# GLYMA_18G057900 NAD-dependent epimerase/dehydratase domain-containing protein in Glycine max

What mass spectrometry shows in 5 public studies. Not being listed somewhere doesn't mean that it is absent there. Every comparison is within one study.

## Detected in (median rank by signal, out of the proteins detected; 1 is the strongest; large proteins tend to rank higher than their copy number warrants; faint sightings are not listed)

- leaf	#400 of 1800 (4 studies, 220 to 730)
- leaf (Glycine max with Tetranychus urticae)	#340 of 840 (1 study)
- root	#3900 of 5500 (1 study)

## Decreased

- first trifoliate leaves of soybean (Williams 82) seedlings grown hydroponically | low phosphate vs high phosphate | 1.8x (n=3)
- roots including hypocotyl of 4-day-old soybean seedlings, cultivar Enrei | flooding (2 days) vs non-flooded, in wild type | 3.7x (n=3)